**PHF10 PHD finger protein 10, Gallus gallus**

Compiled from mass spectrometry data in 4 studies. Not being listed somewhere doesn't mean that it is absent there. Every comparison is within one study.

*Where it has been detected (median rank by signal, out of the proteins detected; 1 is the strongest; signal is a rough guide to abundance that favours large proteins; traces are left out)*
• midbrain	rank 2200 of 5800 (1 study)
• chondrogenic micromass culture	rank 3300 of 5900 (1 study)
• bursa of Fabricius (Gallus gallus with Reticuloendotheliosis virus)	rank 3600 of 5600 (1 study)

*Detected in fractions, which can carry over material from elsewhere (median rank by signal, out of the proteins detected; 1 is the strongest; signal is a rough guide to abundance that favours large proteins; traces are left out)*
• DT40 cells, chromatin	rank 820 of 4200 (1 study)

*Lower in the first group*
• day 15 vs day 1 of chondrogenic culture [chondrogenic micromass cultures from chicken embryonic limb bud chondroprogenitor cells]: 2.5x (n=3)
• day 6 vs day 1 of chondrogenic culture [chondrogenic micromass cultures from chicken embryonic limb bud chondroprogenitor cells]: 1.8x (n=3)